== Drosophila melanogaster nesd (Protein nessun dorma) ==

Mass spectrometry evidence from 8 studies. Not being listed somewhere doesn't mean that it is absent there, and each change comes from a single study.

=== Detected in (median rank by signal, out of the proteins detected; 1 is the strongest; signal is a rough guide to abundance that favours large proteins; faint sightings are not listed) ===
• preblastoderm embryo extract; #930 of 2500 (1 study)
• S2R+ cells; #1300 of 4200 (1 study)
• S2 cells; #750 of 1400 (1 study)
• S2 cells (Drosophila melanogaster with Cricket paralysis virus); #750 of 1400 (1 study)
• prepupa; #1800 of 6900 (1 study)
• testis; #2400 of 5700 (1 study)
• larva; #2300 of 5000 (1 study)

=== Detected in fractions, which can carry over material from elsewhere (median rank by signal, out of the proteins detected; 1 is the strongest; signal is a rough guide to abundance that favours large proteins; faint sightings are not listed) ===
• embryo, nucleus; #800 of 3600 (1 study)
• L2-4 cells, cytoplasm; #810 of 3300 (1 study)
• L2-4 cells, soluble nuclear extract; #1100 of 3800 (1 study)

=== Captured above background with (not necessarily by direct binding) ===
• hangover-GFP anti-GFP IP vs untagged control anti-GFP IP, in nuclear extracts of Drosophila S2 cells: 14× (n=3)